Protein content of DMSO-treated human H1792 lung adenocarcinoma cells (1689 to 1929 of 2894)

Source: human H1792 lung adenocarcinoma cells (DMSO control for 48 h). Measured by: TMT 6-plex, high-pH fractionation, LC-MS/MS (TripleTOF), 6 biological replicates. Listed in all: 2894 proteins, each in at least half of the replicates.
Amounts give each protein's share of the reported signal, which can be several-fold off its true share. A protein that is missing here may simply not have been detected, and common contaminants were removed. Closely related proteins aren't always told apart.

{"rank": 1689, "gene": "LSM4", "abundance (ppm)": 37, "found in": "6/6"}
{"rank": 1690, "gene": "RBM19", "abundance (ppm)": 37, "found in": "6/6"}
{"rank": 1691, "gene": "PARN", "abundance (ppm)": 37, "found in": "6/6"}
{"rank": 1692, "gene": "KPNA1", "abundance (ppm)": 37, "found in": "6/6"}
{"rank": 1693, "gene": "SNAP29", "abundance (ppm)": 37, "found in": "6/6"}
{"rank": 1694, "gene": "TTC39C", "abundance (ppm)": 37, "found in": "6/6"}
{"rank": 1695, "gene": "COPS3", "abundance (ppm)": 37, "found in": "6/6"}
{"rank": 1696, "gene": "HEXIM1", "abundance (ppm)": 37, "found in": "6/6"}
{"rank": 1697, "gene": "IK", "abundance (ppm)": 37, "found in": "6/6"}
{"rank": 1698, "gene": "ACTL6A", "abundance (ppm)": 37, "found in": "6/6"}
{"rank": 1699, "gene": "PGRMC1", "abundance (ppm)": 37, "found in": "6/6"}
{"rank": 1700, "gene": "SRC", "abundance (ppm)": 36, "found in": "6/6"}
{"rank": 1701, "gene": "GSTK1", "abundance (ppm)": 36, "found in": "6/6"}
{"rank": 1702, "gene": "SUB1", "abundance (ppm)": 36, "found in": "6/6"}
{"rank": 1703, "gene": "PPP4R3A", "abundance (ppm)": 36, "found in": "6/6"}
{"rank": 1704, "gene": "AP3S1", "abundance (ppm)": 36, "found in": "6/6"}
{"rank": 1705, "gene": "TMED2", "abundance (ppm)": 36, "found in": "6/6"}
{"rank": 1706, "gene": "NXF1", "abundance (ppm)": 36, "found in": "6/6"}
{"rank": 1707, "gene": "PLOD2", "abundance (ppm)": 36, "found in": "6/6"}
{"rank": 1708, "gene": "TFPI2", "abundance (ppm)": 36, "found in": "6/6"}
{"rank": 1709, "gene": "RAB1B/RAB1C", "abundance (ppm)": 36, "found in": "6/6"}
{"rank": 1710, "gene": "ZW10", "abundance (ppm)": 36, "found in": "6/6"}
{"rank": 1711, "gene": "PDCD10", "abundance (ppm)": 36, "found in": "6/6"}
{"rank": 1712, "gene": "NOL11", "abundance (ppm)": 36, "found in": "6/6"}
{"rank": 1713, "gene": "SLTM", "abundance (ppm)": 36, "found in": "6/6"}
{"rank": 1714, "gene": "STAM", "abundance (ppm)": 36, "found in": "6/6"}
{"rank": 1715, "gene": "GTF3C1", "abundance (ppm)": 36, "found in": "6/6"}
{"rank": 1716, "gene": "UBLCP1", "abundance (ppm)": 36, "found in": "6/6"}
{"rank": 1717, "gene": "RAB3GAP1", "abundance (ppm)": 36, "found in": "6/6"}
{"rank": 1718, "gene": "GPS1", "abundance (ppm)": 35, "found in": "6/6"}
{"rank": 1719, "gene": "LAMP1", "abundance (ppm)": 35, "found in": "6/6"}
{"rank": 1720, "gene": "PDE12", "abundance (ppm)": 35, "found in": "6/6"}
{"rank": 1721, "gene": "BUB3", "abundance (ppm)": 35, "found in": "6/6"}
{"rank": 1722, "gene": "CAVIN3", "abundance (ppm)": 35, "found in": "6/6"}
{"rank": 1723, "gene": "RPA2", "abundance (ppm)": 35, "found in": "6/6"}
{"rank": 1724, "gene": "PMM2", "abundance (ppm)": 35, "found in": "6/6"}
{"rank": 1725, "gene": "CDK5RAP3", "abundance (ppm)": 35, "found in": "6/6"}
{"rank": 1726, "gene": "TTC1", "abundance (ppm)": 35, "found in": "6/6"}
{"rank": 1727, "gene": "AKAP8", "abundance (ppm)": 35, "found in": "6/6"}
{"rank": 1728, "gene": "GSTT2B/GSTT2", "abundance (ppm)": 35, "found in": "6/6"}
{"rank": 1729, "gene": "LUC7L", "abundance (ppm)": 35, "found in": "6/6"}
{"rank": 1730, "gene": "MRPL46", "abundance (ppm)": 35, "found in": "6/6"}
{"rank": 1731, "gene": "TOP1", "abundance (ppm)": 35, "found in": "6/6"}
{"rank": 1732, "gene": "UBA3", "abundance (ppm)": 35, "found in": "6/6"}
{"rank": 1733, "gene": "PSIP1", "abundance (ppm)": 34, "found in": "6/6"}
{"rank": 1734, "gene": "ADPGK", "abundance (ppm)": 34, "found in": "6/6"}
{"rank": 1735, "gene": "LANCL2", "abundance (ppm)": 34, "found in": "6/6"}
{"rank": 1736, "gene": "MAP1S", "abundance (ppm)": 34, "found in": "6/6"}
{"rank": 1737, "gene": "NDUFV2", "abundance (ppm)": 34, "found in": "6/6"}
{"rank": 1738, "gene": "DCTN4", "abundance (ppm)": 34, "found in": "6/6"}
{"rank": 1739, "gene": "MTAP", "abundance (ppm)": 34, "found in": "6/6"}
{"rank": 1740, "gene": "NUP35", "abundance (ppm)": 34, "found in": "6/6"}
{"rank": 1741, "gene": "MYD88", "abundance (ppm)": 34, "found in": "6/6"}
{"rank": 1742, "gene": "PAXBP1", "abundance (ppm)": 34, "found in": "6/6"}
{"rank": 1743, "gene": "FN3KRP", "abundance (ppm)": 34, "found in": "6/6"}
{"rank": 1744, "gene": "PUM2", "abundance (ppm)": 34, "found in": "6/6"}
{"rank": 1745, "gene": "HPDL", "abundance (ppm)": 34, "found in": "6/6"}
{"rank": 1746, "gene": "PLAA", "abundance (ppm)": 34, "found in": "6/6"}
{"rank": 1747, "gene": "MRPL1", "abundance (ppm)": 34, "found in": "6/6"}
{"rank": 1748, "gene": "RAB5C", "abundance (ppm)": 34, "found in": "6/6"}
{"rank": 1749, "gene": "HEXA", "abundance (ppm)": 34, "found in": "6/6"}
{"rank": 1750, "gene": "MRPL19", "abundance (ppm)": 34, "found in": "6/6"}
{"rank": 1751, "gene": "COMMD8", "abundance (ppm)": 34, "found in": "6/6"}
{"rank": 1752, "gene": "NRBP1", "abundance (ppm)": 34, "found in": "6/6"}
{"rank": 1753, "gene": "SMARCC1", "abundance (ppm)": 34, "found in": "6/6"}
{"rank": 1754, "gene": "TSNAX", "abundance (ppm)": 34, "found in": "6/6"}
{"rank": 1755, "gene": "TIMM10", "abundance (ppm)": 33, "found in": "6/6"}
{"rank": 1756, "gene": "UBE2D3", "abundance (ppm)": 33, "found in": "6/6"}
{"rank": 1757, "gene": "FOCAD", "abundance (ppm)": 33, "found in": "6/6"}
{"rank": 1758, "gene": "SLC25A6/SLC25A4", "abundance (ppm)": 33, "found in": "6/6"}
{"rank": 1759, "gene": "NOP58", "abundance (ppm)": 33, "found in": "6/6"}
{"rank": 1760, "gene": "PDS5A", "abundance (ppm)": 33, "found in": "6/6"}
{"rank": 1761, "gene": "UQCRFS1/UQCRFS1P1", "abundance (ppm)": 33, "found in": "6/6"}
{"rank": 1762, "gene": "PPCS", "abundance (ppm)": 33, "found in": "4/6"}
{"rank": 1763, "gene": "CFAP20", "abundance (ppm)": 33, "found in": "6/6"}
{"rank": 1764, "gene": "ACOT13", "abundance (ppm)": 33, "found in": "6/6"}
{"rank": 1765, "gene": "CSTF2", "abundance (ppm)": 33, "found in": "6/6"}
{"rank": 1766, "gene": "TPX2", "abundance (ppm)": 33, "found in": "6/6"}
{"rank": 1767, "gene": "GEMIN4", "abundance (ppm)": 33, "found in": "6/6"}
{"rank": 1768, "gene": "CHMP1B", "abundance (ppm)": 33, "found in": "6/6"}
{"rank": 1769, "gene": "CNPY2", "abundance (ppm)": 33, "found in": "6/6"}
{"rank": 1770, "gene": "UTP6", "abundance (ppm)": 33, "found in": "6/6"}
{"rank": 1771, "gene": "PPAN", "abundance (ppm)": 33, "found in": "6/6"}
{"rank": 1772, "gene": "NUCB2", "abundance (ppm)": 33, "found in": "6/6"}
{"rank": 1773, "gene": "GLG1", "abundance (ppm)": 33, "found in": "6/6"}
{"rank": 1774, "gene": "CTBP1", "abundance (ppm)": 33, "found in": "6/6"}
{"rank": 1775, "gene": "TTC4", "abundance (ppm)": 33, "found in": "6/6"}
{"rank": 1776, "gene": "FMR1", "abundance (ppm)": 33, "found in": "6/6"}
{"rank": 1777, "gene": "KDM2A", "abundance (ppm)": 33, "found in": "6/6"}
{"rank": 1778, "gene": "AP1B1", "abundance (ppm)": 32, "found in": "6/6"}
{"rank": 1779, "gene": "RELA", "abundance (ppm)": 32, "found in": "6/6"}
{"rank": 1780, "gene": "CNOT1", "abundance (ppm)": 32, "found in": "6/6"}
{"rank": 1781, "gene": "QNG1", "abundance (ppm)": 32, "found in": "6/6"}
{"rank": 1782, "gene": "POR", "abundance (ppm)": 32, "found in": "4/6"}
{"rank": 1783, "gene": "DDX56", "abundance (ppm)": 32, "found in": "6/6"}
{"rank": 1784, "gene": "COG5", "abundance (ppm)": 32, "found in": "6/6"}
{"rank": 1785, "gene": "RAD21", "abundance (ppm)": 32, "found in": "6/6"}
{"rank": 1786, "gene": "BCAS2", "abundance (ppm)": 32, "found in": "6/6"}
{"rank": 1787, "gene": "YEATS4", "abundance (ppm)": 32, "found in": "6/6"}
{"rank": 1788, "gene": "POGLUT3", "abundance (ppm)": 32, "found in": "6/6"}
{"rank": 1789, "gene": "TPP1", "abundance (ppm)": 32, "found in": "6/6"}
{"rank": 1790, "gene": "CLINT1", "abundance (ppm)": 32, "found in": "6/6"}
{"rank": 1791, "gene": "PPP3R1", "abundance (ppm)": 32, "found in": "6/6"}
{"rank": 1792, "gene": "MRPL53", "abundance (ppm)": 32, "found in": "6/6"}
{"rank": 1793, "gene": "OSBPL1A", "abundance (ppm)": 32, "found in": "6/6"}
{"rank": 1794, "gene": "COG7", "abundance (ppm)": 32, "found in": "6/6"}
{"rank": 1795, "gene": "TASOR", "abundance (ppm)": 32, "found in": "6/6"}
{"rank": 1796, "gene": "EIF6", "abundance (ppm)": 32, "found in": "6/6"}
{"rank": 1797, "gene": "SKIC8", "abundance (ppm)": 32, "found in": "6/6"}
{"rank": 1798, "gene": "KANK2", "abundance (ppm)": 32, "found in": "6/6"}
{"rank": 1799, "gene": "CNOT9", "abundance (ppm)": 32, "found in": "6/6"}
{"rank": 1800, "gene": "SRSF11", "abundance (ppm)": 32, "found in": "6/6"}
{"rank": 1801, "gene": "SEPHS1", "abundance (ppm)": 31, "found in": "6/6"}
{"rank": 1802, "gene": "COL6A1", "abundance (ppm)": 31, "found in": "6/6"}
{"rank": 1803, "gene": "CPSF2", "abundance (ppm)": 31, "found in": "6/6"}
{"rank": 1804, "gene": "LONP2", "abundance (ppm)": 31, "found in": "6/6"}
{"rank": 1805, "gene": "RBM28", "abundance (ppm)": 31, "found in": "6/6"}
{"rank": 1806, "gene": "GOLPH3", "abundance (ppm)": 31, "found in": "6/6"}
{"rank": 1807, "gene": "NUDT2", "abundance (ppm)": 31, "found in": "6/6"}
{"rank": 1808, "gene": "CCDC6", "abundance (ppm)": 31, "found in": "4/6"}
{"rank": 1809, "gene": "ECI1", "abundance (ppm)": 31, "found in": "6/6"}
{"rank": 1810, "gene": "ZC3HAV1", "abundance (ppm)": 31, "found in": "6/6"}
{"rank": 1811, "gene": "KCNAB2/KCNAB1", "abundance (ppm)": 31, "found in": "6/6"}
{"rank": 1812, "gene": "PDP1", "abundance (ppm)": 31, "found in": "6/6"}
{"rank": 1813, "gene": "GET4", "abundance (ppm)": 31, "found in": "6/6"}
{"rank": 1814, "gene": "GOLGA2", "abundance (ppm)": 31, "found in": "6/6"}
{"rank": 1815, "gene": "HMGA2", "abundance (ppm)": 31, "found in": "4/6"}
{"rank": 1816, "gene": "TAX1BP3", "abundance (ppm)": 31, "found in": "6/6"}
{"rank": 1817, "gene": "FKBP5", "abundance (ppm)": 31, "found in": "6/6"}
{"rank": 1818, "gene": "TRIO", "abundance (ppm)": 31, "found in": "6/6"}
{"rank": 1819, "gene": "ELP1", "abundance (ppm)": 31, "found in": "6/6"}
{"rank": 1820, "gene": "DCXR", "abundance (ppm)": 31, "found in": "6/6"}
{"rank": 1821, "gene": "VDAC3", "abundance (ppm)": 31, "found in": "6/6"}
{"rank": 1822, "gene": "PIP4K2C", "abundance (ppm)": 31, "found in": "6/6"}
{"rank": 1823, "gene": "MRPL17", "abundance (ppm)": 31, "found in": "6/6"}
{"rank": 1824, "gene": "REPIN1", "abundance (ppm)": 30, "found in": "6/6"}
{"rank": 1825, "gene": "HIBADH", "abundance (ppm)": 30, "found in": "6/6"}
{"rank": 1826, "gene": "MYO1B", "abundance (ppm)": 30, "found in": "6/6"}
{"rank": 1827, "gene": "TRMT5", "abundance (ppm)": 30, "found in": "6/6"}
{"rank": 1828, "gene": "MRPS35", "abundance (ppm)": 30, "found in": "6/6"}
{"rank": 1829, "gene": "RPP25", "abundance (ppm)": 30, "found in": "6/6"}
{"rank": 1830, "gene": "ANPEP", "abundance (ppm)": 30, "found in": "6/6"}
{"rank": 1831, "gene": "CCDC86", "abundance (ppm)": 30, "found in": "6/6"}
{"rank": 1832, "gene": "EIPR1", "abundance (ppm)": 30, "found in": "6/6"}
{"rank": 1833, "gene": "HECTD1", "abundance (ppm)": 30, "found in": "4/6"}
{"rank": 1834, "gene": "SH3PXD2B", "abundance (ppm)": 30, "found in": "6/6"}
{"rank": 1835, "gene": "RANBP3", "abundance (ppm)": 30, "found in": "6/6"}
{"rank": 1836, "gene": "NDUFS3", "abundance (ppm)": 30, "found in": "6/6"}
{"rank": 1837, "gene": "DIP2A/DIP2B", "abundance (ppm)": 30, "found in": "6/6"}
{"rank": 1838, "gene": "POLR1A", "abundance (ppm)": 30, "found in": "6/6"}
{"rank": 1839, "gene": "ITGAV", "abundance (ppm)": 30, "found in": "6/6"}
{"rank": 1840, "gene": "CUL5", "abundance (ppm)": 30, "found in": "6/6"}
{"rank": 1841, "gene": "SHTN1", "abundance (ppm)": 30, "found in": "6/6"}
{"rank": 1842, "gene": "P3H4", "abundance (ppm)": 30, "found in": "6/6"}
{"rank": 1843, "gene": "GPHN", "abundance (ppm)": 30, "found in": "6/6"}
{"rank": 1844, "gene": "MRPL45", "abundance (ppm)": 30, "found in": "6/6"}
{"rank": 1845, "gene": "YARS2", "abundance (ppm)": 30, "found in": "6/6"}
{"rank": 1846, "gene": "ATAD3A", "abundance (ppm)": 30, "found in": "6/6"}
{"rank": 1847, "gene": "TGFBI", "abundance (ppm)": 30, "found in": "6/6"}
{"rank": 1848, "gene": "ABI1", "abundance (ppm)": 30, "found in": "6/6"}
{"rank": 1849, "gene": "DCTD", "abundance (ppm)": 30, "found in": "6/6"}
{"rank": 1850, "gene": "EXOSC7", "abundance (ppm)": 30, "found in": "4/6"}
{"rank": 1851, "gene": "HBS1L", "abundance (ppm)": 30, "found in": "6/6"}
{"rank": 1852, "gene": "GATA6/GATA5", "abundance (ppm)": 30, "found in": "6/6"}
{"rank": 1853, "gene": "TGOLN2", "abundance (ppm)": 30, "found in": "6/6"}
{"rank": 1854, "gene": "EXOSC8", "abundance (ppm)": 30, "found in": "6/6"}
{"rank": 1855, "gene": "ARFGAP1", "abundance (ppm)": 30, "found in": "6/6"}
{"rank": 1856, "gene": "IDI1", "abundance (ppm)": 30, "found in": "6/6"}
{"rank": 1857, "gene": "PAIP2", "abundance (ppm)": 30, "found in": "4/6"}
{"rank": 1858, "gene": "ATP5PD", "abundance (ppm)": 30, "found in": "6/6"}
{"rank": 1859, "gene": "TK1", "abundance (ppm)": 30, "found in": "6/6"}
{"rank": 1860, "gene": "ATP5MG", "abundance (ppm)": 30, "found in": "6/6"}
{"rank": 1861, "gene": "PRKCA", "abundance (ppm)": 30, "found in": "6/6"}
{"rank": 1862, "gene": "ITGA2", "abundance (ppm)": 29, "found in": "6/6"}
{"rank": 1863, "gene": "SAFB2", "abundance (ppm)": 29, "found in": "6/6"}
{"rank": 1864, "gene": "TAF9B/TAF9", "abundance (ppm)": 29, "found in": "6/6"}
{"rank": 1865, "gene": "NUDCD1", "abundance (ppm)": 29, "found in": "6/6"}
{"rank": 1866, "gene": "FAM50A", "abundance (ppm)": 29, "found in": "6/6"}
{"rank": 1867, "gene": "SUGT1", "abundance (ppm)": 29, "found in": "6/6"}
{"rank": 1868, "gene": "QRICH1", "abundance (ppm)": 29, "found in": "6/6"}
{"rank": 1869, "gene": "ALDH5A1", "abundance (ppm)": 29, "found in": "6/6"}
{"rank": 1870, "gene": "SON", "abundance (ppm)": 29, "found in": "6/6"}
{"rank": 1871, "gene": "LIG1", "abundance (ppm)": 29, "found in": "6/6"}
{"rank": 1872, "gene": "SUPT6H", "abundance (ppm)": 29, "found in": "6/6"}
{"rank": 1873, "gene": "PUM3", "abundance (ppm)": 29, "found in": "6/6"}
{"rank": 1874, "gene": "EIF2B5", "abundance (ppm)": 29, "found in": "6/6"}
{"rank": 1875, "gene": "RAD23A", "abundance (ppm)": 29, "found in": "6/6"}
{"rank": 1876, "gene": "AP1M1", "abundance (ppm)": 29, "found in": "6/6"}
{"rank": 1877, "gene": "PODXL", "abundance (ppm)": 29, "found in": "4/6"}
{"rank": 1878, "gene": "B2M", "abundance (ppm)": 29, "found in": "6/6"}
{"rank": 1879, "gene": "AP3M1", "abundance (ppm)": 29, "found in": "6/6"}
{"rank": 1880, "gene": "PPP3CA", "abundance (ppm)": 28, "found in": "6/6"}
{"rank": 1881, "gene": "NUDT16", "abundance (ppm)": 28, "found in": "6/6"}
{"rank": 1882, "gene": "AQR", "abundance (ppm)": 28, "found in": "6/6"}
{"rank": 1883, "gene": "VRK1", "abundance (ppm)": 28, "found in": "6/6"}
{"rank": 1884, "gene": "ALDH3A2", "abundance (ppm)": 28, "found in": "6/6"}
{"rank": 1885, "gene": "LARS2", "abundance (ppm)": 28, "found in": "6/6"}
{"rank": 1886, "gene": "NFU1", "abundance (ppm)": 28, "found in": "4/6"}
{"rank": 1887, "gene": "MGST1", "abundance (ppm)": 28, "found in": "6/6"}
{"rank": 1888, "gene": "SART1", "abundance (ppm)": 28, "found in": "6/6"}
{"rank": 1889, "gene": "POTEJ", "abundance (ppm)": 28, "found in": "6/6"}
{"rank": 1890, "gene": "MPRIP", "abundance (ppm)": 28, "found in": "6/6"}
{"rank": 1891, "gene": "LIMS1", "abundance (ppm)": 28, "found in": "6/6"}
{"rank": 1892, "gene": "WIPI2", "abundance (ppm)": 28, "found in": "6/6"}
{"rank": 1893, "gene": "SLK", "abundance (ppm)": 28, "found in": "6/6"}
{"rank": 1894, "gene": "HSPE1-MOB4", "abundance (ppm)": 28, "found in": "6/6"}
{"rank": 1895, "gene": "RAB18", "abundance (ppm)": 28, "found in": "6/6"}
{"rank": 1896, "gene": "GTF2F1", "abundance (ppm)": 28, "found in": "6/6"}
{"rank": 1897, "gene": "DNAJB11", "abundance (ppm)": 28, "found in": "6/6"}
{"rank": 1898, "gene": "C1orf52", "abundance (ppm)": 28, "found in": "6/6"}
{"rank": 1899, "gene": "HM13", "abundance (ppm)": 28, "found in": "6/6"}
{"rank": 1900, "gene": "MAPRE2", "abundance (ppm)": 28, "found in": "6/6"}
{"rank": 1901, "gene": "NUDCD2", "abundance (ppm)": 28, "found in": "6/6"}
{"rank": 1902, "gene": "CCDC43", "abundance (ppm)": 28, "found in": "6/6"}
{"rank": 1903, "gene": "RRP12", "abundance (ppm)": 28, "found in": "6/6"}
{"rank": 1904, "gene": "FHOD1", "abundance (ppm)": 28, "found in": "6/6"}
{"rank": 1905, "gene": "DLGAP4", "abundance (ppm)": 28, "found in": "6/6"}
{"rank": 1906, "gene": "DTD2", "abundance (ppm)": 28, "found in": "6/6"}
{"rank": 1907, "gene": "CWF19L1", "abundance (ppm)": 28, "found in": "6/6"}
{"rank": 1908, "gene": "CDK12", "abundance (ppm)": 28, "found in": "6/6"}
{"rank": 1909, "gene": "NELFCD", "abundance (ppm)": 28, "found in": "6/6"}
{"rank": 1910, "gene": "CTR9", "abundance (ppm)": 27, "found in": "4/6"}
{"rank": 1911, "gene": "ACOT1/ACOT2", "abundance (ppm)": 27, "found in": "6/6"}
{"rank": 1912, "gene": "MVK", "abundance (ppm)": 27, "found in": "6/6"}
{"rank": 1913, "gene": "UBR1", "abundance (ppm)": 27, "found in": "4/6"}
{"rank": 1914, "gene": "VPS26A", "abundance (ppm)": 27, "found in": "6/6"}
{"rank": 1915, "gene": "FTO", "abundance (ppm)": 27, "found in": "6/6"}
{"rank": 1916, "gene": "VTA1", "abundance (ppm)": 27, "found in": "6/6"}
{"rank": 1917, "gene": "PDHA1", "abundance (ppm)": 27, "found in": "6/6"}
{"rank": 1918, "gene": "CDC123", "abundance (ppm)": 27, "found in": "6/6"}
{"rank": 1919, "gene": "DNAJB6/DNAJB8", "abundance (ppm)": 27, "found in": "6/6"}
{"rank": 1920, "gene": "ATP5PB", "abundance (ppm)": 27, "found in": "6/6"}
{"rank": 1921, "gene": "EXOC7", "abundance (ppm)": 27, "found in": "6/6"}
{"rank": 1922, "gene": "HMGCL", "abundance (ppm)": 27, "found in": "6/6"}
{"rank": 1923, "gene": "USP34", "abundance (ppm)": 27, "found in": "4/6"}
{"rank": 1924, "gene": "SKIC3", "abundance (ppm)": 27, "found in": "6/6"}
{"rank": 1925, "gene": "MYCBP", "abundance (ppm)": 27, "found in": "6/6"}
{"rank": 1926, "gene": "CNOT7", "abundance (ppm)": 27, "found in": "6/6"}
{"rank": 1927, "gene": "NOC4L", "abundance (ppm)": 27, "found in": "6/6"}
{"rank": 1928, "gene": "TBC1D13", "abundance (ppm)": 27, "found in": "6/6"}
{"rank": 1929, "gene": "NEMF", "abundance (ppm)": 26, "found in": "6/6"}